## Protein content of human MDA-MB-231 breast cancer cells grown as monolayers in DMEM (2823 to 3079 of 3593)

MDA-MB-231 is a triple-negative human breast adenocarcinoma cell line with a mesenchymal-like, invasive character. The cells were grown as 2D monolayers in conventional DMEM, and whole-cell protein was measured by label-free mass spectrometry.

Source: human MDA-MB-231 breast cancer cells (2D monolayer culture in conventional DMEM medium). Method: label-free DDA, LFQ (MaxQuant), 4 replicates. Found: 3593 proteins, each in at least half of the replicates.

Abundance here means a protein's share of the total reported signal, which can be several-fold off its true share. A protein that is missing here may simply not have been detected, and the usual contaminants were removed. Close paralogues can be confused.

2823. CFDP1 [21 ppm]
2824. EIF4G3 [21 ppm]
2825. FAM114A2 [21 ppm]
2826. UBE2A [20 ppm]
2827. KANK2 [20 ppm]
2828. PDP1 [20 ppm]
2829. PDHX [20 ppm]
2830. Cnot1 [20 ppm]
2831. GLMP [20 ppm]
2832. PGPEP1 [20 ppm]
2833. EMG1 [20 ppm]
2834. SRSF4 [20 ppm]
2835. RABIF [20 ppm]
2836. ROCK1 [20 ppm]
2837. TBK1 [20 ppm]
2838. RCC1L [20 ppm]
2839. RAB27A [20 ppm]
2840. RRP1B [20 ppm]
2841. TNFAIP2 [20 ppm]
2842. TP53I3 [20 ppm]
2843. ARFIP2 [20 ppm]
2844. EML2 [20 ppm]
2845. BRD4 [20 ppm]
2846. OAS2 [20 ppm]
2847. DNAJC10 [20 ppm]
2848. NADK2 [20 ppm]
2849. MRFAP1 [20 ppm]
2850. ELP3 [20 ppm]
2851. SUPV3L1 [20 ppm]
2852. MID1 [20 ppm]
2853. ATP6V0A2 [20 ppm]
2854. TOM1 [20 ppm]
2855. BCAP29 [20 ppm]
2856. CLUH [20 ppm]
2857. GRIPAP1 [20 ppm]
2858. POLDIP2 [20 ppm]
2859. GTF2F1 [20 ppm]
2860. TRIO [20 ppm]
2861. TBC1D4 [20 ppm]
2862. ALG5 [20 ppm]
2863. TRAPPC6B [20 ppm]
2864. BDH1 [20 ppm]
2865. SMCHD1 [20 ppm]
2866. DNAJC11 [20 ppm]
2867. RANBP9 [20 ppm]
2868. NOC2L [20 ppm]
2869. CTPS2 [20 ppm]
2870. CASP7 [20 ppm]
2871. RAP2C [20 ppm]
2872. PPAT [20 ppm]
2873. NDUFAF4 [20 ppm]
2874. REEP3 [20 ppm]
2875. ENAH [20 ppm]
2876. SORT1 [20 ppm]
2877. KNTC1 [20 ppm]
2878. TMEM87A [20 ppm]
2879. TRAPPC4 [20 ppm]
2880. SEPTIN6 [20 ppm]
2881. EPHB2 [20 ppm]
2882. FOXRED1 [20 ppm]
2883. DDX18 [19 ppm]
2884. DAB2IP [19 ppm]
2885. RBM17 [19 ppm]
2886. SERINC3 [19 ppm]
2887. ERGIC3 [19 ppm]
2888. PCID2 [19 ppm]
2889. KIF11 [19 ppm]
2890. Pir [19 ppm]
2891. Tgfbr1 [19 ppm]
2892. ADNP [19 ppm]
2893. MOSPD2 [19 ppm]
2894. FBXL18 [19 ppm]
2895. PLEKHA5 [19 ppm]
2896. VPS53 [19 ppm]
2897. FAHD2A/FAHD2B [19 ppm]
2898. FAF1 [19 ppm]
2899. DPM3 [19 ppm]
2900. MACROD1 [19 ppm]
2901. STAMBP [19 ppm]
2902. NELFE [19 ppm]
2903. VPS35L [19 ppm]
2904. COA6 [19 ppm]
2905. IQSEC2 [19 ppm]
2906. MRPL16 [19 ppm]
2907. GEMIN5 [19 ppm]
2908. FAR1 [19 ppm]
2909. TOR1B [19 ppm]
2910. CHMP7 [19 ppm]
2911. RPAP3 [19 ppm]
2912. LSM14B [19 ppm]
2913. UBE2G2 [19 ppm]
2914. HARS2 [19 ppm]
2915. UBA7 [19 ppm]
2916. HBS1L [19 ppm]
2917. ARHGEF10 [19 ppm]
2918. STX4 [19 ppm]
2919. USP11 [19 ppm]
2920. MGAT2 [19 ppm]
2921. CDK7 [19 ppm]
2922. MRPS34 [19 ppm]
2923. PPFIBP1 [19 ppm]
2924. NLN [19 ppm]
2925. WDR6 [19 ppm]
2926. CTH [19 ppm]
2927. MMGT1 [19 ppm]
2928. CCDC9B [19 ppm]
2929. EPN1 [19 ppm]
2930. PACSIN3 [19 ppm]
2931. VPS26C [19 ppm]
2932. MTPAP [19 ppm]
2933. NLE1 [19 ppm]
2934. MAPK13 [19 ppm]
2935. UBE4B [19 ppm]
2936. WDHD1 [19 ppm]
2937. CALCOCO2 [19 ppm]
2938. ATP6AP1 [19 ppm]
2939. DCXR [19 ppm]
2940. POLR1G [19 ppm]
2941. GOLGA2 [19 ppm]
2942. DHX36 [19 ppm]
2943. CNOT3 [19 ppm]
2944. NUDT9 [19 ppm]
2945. UBQLN4 [19 ppm]
2946. MINPP1 [19 ppm]
2947. TSNAX [19 ppm]
2948. YY1 [19 ppm]
2949. PDE6D [18 ppm]
2950. COIL [18 ppm]
2951. HGH1 [18 ppm]
2952. YTHDF1 [18 ppm]
2953. MRPS18B [18 ppm]
2954. UBE4A [18 ppm]
2955. TRIM21 [18 ppm]
2956. FAM107B [18 ppm]
2957. MICAL2 [18 ppm]
2958. GADD45GIP1 [18 ppm]
2959. NDUFA12 [18 ppm]
2960. FBXO7 [18 ppm]
2961. SLC12A2 [18 ppm]
2962. UQCC1 [18 ppm]
2963. MRC2 [18 ppm]
2964. CA13 [18 ppm]
2965. HSPA13 [18 ppm]
2966. MINDY3 [18 ppm]
2967. NUP188 [18 ppm]
2968. SERPINB8 [18 ppm]
2969. TMT1A [18 ppm]
2970. MARK2/MARK3 [18 ppm]
2971. SPTLC2 [18 ppm]
2972. TMUB2 [18 ppm]
2973. DARS2 [18 ppm]
2974. PELP1 [18 ppm]
2975. UBA5 [18 ppm]
2976. CDIPT [18 ppm]
2977. AGPAT5 [18 ppm]
2978. KDM1A [18 ppm]
2979. MRPL15 [18 ppm]
2980. SHTN1 [18 ppm]
2981. KIF23 [18 ppm]
2982. RRP1 [18 ppm]
2983. MRPL47 [18 ppm]
2984. YES1 [18 ppm]
2985. COMMD5 [18 ppm]
2986. ADPGK [18 ppm]
2987. TSEN15 [18 ppm]
2988. AAK1 [18 ppm]
2989. RWDD4 [18 ppm]
2990. KIF2C [18 ppm]
2991. PSME4 [18 ppm]
2992. BNIP1 [18 ppm]
2993. SYNJ2BP [18 ppm]
2994. VPS18 [18 ppm]
2995. STAT6 [18 ppm]
2996. DDA1 [18 ppm]
2997. MRPL38 [17 ppm]
2998. BRCC3 [17 ppm]
2999. TNFRSF10A [17 ppm]
3000. CHMP4A [17 ppm]
3001. AAMDC [17 ppm]
3002. SRA1 [17 ppm]
3003. MRPS11 [17 ppm]
3004. SLC17A5 [17 ppm]
3005. TRAM2 [17 ppm]
3006. MICAL1 [17 ppm]
3007. RPRD1A [17 ppm]
3008. REEP4 [17 ppm]
3009. CLCN7 [17 ppm]
3010. TM9SF1 [17 ppm]
3011. MRPS28 [17 ppm]
3012. CCNB1 [17 ppm]
3013. GPX8 [17 ppm]
3014. RBM10 [17 ppm]
3015. NDUFB5 [17 ppm]
3016. WDR74 [17 ppm]
3017. PKN1 [17 ppm]
3018. TRNT1 [17 ppm]
3019. CERT1 [17 ppm]
3020. DPY19L1 [17 ppm]
3021. AKT2 [17 ppm]
3022. TMEM205 [17 ppm]
3023. REPS1 [17 ppm]
3024. SMURF2 [17 ppm]
3025. ATXN2 [17 ppm]
3026. TRMT1L [17 ppm]
3027. PTGR2 [17 ppm]
3028. TOMM7 [17 ppm]
3029. RBM12B [17 ppm]
3030. GATAD2B [17 ppm]
3031. RIMOC1 [17 ppm]
3032. PAF1 [17 ppm]
3033. OSBPL9 [17 ppm]
3034. EPB41L1 [17 ppm]
3035. THOC6 [17 ppm]
3036. FKBP7 [17 ppm]
3037. UBE2T [17 ppm]
3038. PIGT [17 ppm]
3039. EXOSC4 [17 ppm]
3040. STX3 [17 ppm]
3041. DENND10/DENND10P1 [17 ppm]
3042. UCK2 [17 ppm]
3043. SORBS2 [17 ppm]
3044. PANK4 [17 ppm]
3045. RBM15 [17 ppm]
3046. HOMER3 [17 ppm]
3047. MECP2 [17 ppm]
3048. MPC2 [17 ppm]
3049. SLC25A12 [17 ppm]
3050. SLC35E1 [17 ppm]
3051. GCDH [17 ppm]
3052. DIP2B [17 ppm]
3053. SPAG1 [17 ppm]
3054. POLD2 [17 ppm]
3055. SNX27 [17 ppm]
3056. FMR1 [17 ppm]
3057. LARS2 [17 ppm]
3058. ACADSB [17 ppm]
3059. LAS1L [16 ppm]
3060. BYSL [16 ppm]
3061. MTHFD1L [16 ppm]
3062. TSR2 [16 ppm]
3063. SREK1 [16 ppm]
3064. MRPS6 [16 ppm]
3065. GFPT2 [16 ppm]
3066. TMEM65 [16 ppm]
3067. THEM6 [16 ppm]
3068. SETD3 [16 ppm]
3069. THOC1 [16 ppm]
3070. TMEM214 [16 ppm]
3071. ABCB7 [16 ppm]
3072. NT5DC3 [16 ppm]
3073. PPP2R1B [16 ppm]
3074. TRAPPC1 [16 ppm]
3075. TAB1 [16 ppm]
3076. WDSUB1 [16 ppm]
3077. SNAP29 [16 ppm]
3078. SHC1 [16 ppm]
3079. MRPL41 [16 ppm]